Title: Cricetulus griseus I79_023832 (Leucine-rich repeat flightless-interacting protein 1)

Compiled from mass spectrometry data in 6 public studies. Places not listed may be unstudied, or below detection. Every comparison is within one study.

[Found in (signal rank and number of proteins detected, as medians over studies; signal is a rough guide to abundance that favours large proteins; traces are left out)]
  CHO cells: rank 250 of 1100 (1 study)
  CHO-K1 cells: rank 830 of 3700 (4 studies, 280 to 1100)
  CHO-K1GS cells: rank 1100 of 4700 (1 study)

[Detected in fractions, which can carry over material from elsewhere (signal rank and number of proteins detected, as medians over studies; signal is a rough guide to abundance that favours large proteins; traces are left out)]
  CHO cells, subcellular fractions pooled: rank 680 of 4600 (1 study)